== Ubiquinol-cytochrome c reductase complex chaperone CBP3-like (I79_007512) in Cricetulus griseus [G3HAQ4] ==

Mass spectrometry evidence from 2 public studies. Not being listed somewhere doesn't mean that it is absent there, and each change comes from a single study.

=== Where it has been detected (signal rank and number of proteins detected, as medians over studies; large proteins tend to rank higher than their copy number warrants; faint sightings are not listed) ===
- CHO-K1 cells | #2000 of 5500 (1 study)
- CHO-K1GS cells | #2200 of 4700 (1 study)

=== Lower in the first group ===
- stationary phase (168 h) vs exponential growth phase (96 h) — non-antibody-producing CHO-K1GS cells grown in shake-flask culture — 1.5x (n=4)